## Bacillus subtilis bshB2 (Probable N-acetyl-alpha-D-glucosaminyl L-malate deacetylase 2) [O31857]

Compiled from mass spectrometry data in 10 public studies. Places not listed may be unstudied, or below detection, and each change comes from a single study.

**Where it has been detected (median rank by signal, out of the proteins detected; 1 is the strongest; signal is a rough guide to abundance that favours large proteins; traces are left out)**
- spores — #540 of 1500 (2 studies, 480 to 610)
- cultured cells — #580 of 1700 (6 studies, 270 to 860)
- pellicle biofilm — #810 of 2500 (1 study)

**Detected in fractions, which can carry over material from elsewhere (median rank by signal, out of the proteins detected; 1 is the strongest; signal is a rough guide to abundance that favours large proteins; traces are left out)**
- cultured cells, soluble fraction — #300 of 1700 (1 study)

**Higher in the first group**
- crude membrane fraction of Bacillus subtilis 168 carrying pRAG3::isaA grown in LB medium; subtilin-induced IsaA production (2 h) vs non-induced: quantified only in IsaA induced (n=3)
- Bacillus subtilis cultures grown in LB medium at 37 °C; ymcA deletion vs wild type, before heat shock: 2x (n=3)
- Bacillus subtilis 168 cells grown in LB; ymcA deletion vs wild type, late exponential phase: 2x (n=4)
- Bacillus subtilis 168 cells grown in LB; ymcA deletion vs (p)ppGpp0 parent, late exponential phase: 2.5x (n=4)
- pellicle biofilm of Bacillus subtilis NCIB 3610; 20 h vs 8 h of biofilm growth: 2.1x (n=3)
- pellicle biofilm of Bacillus subtilis NCIB 3610; 32 h vs 8 h of biofilm growth: 1.8x (n=3)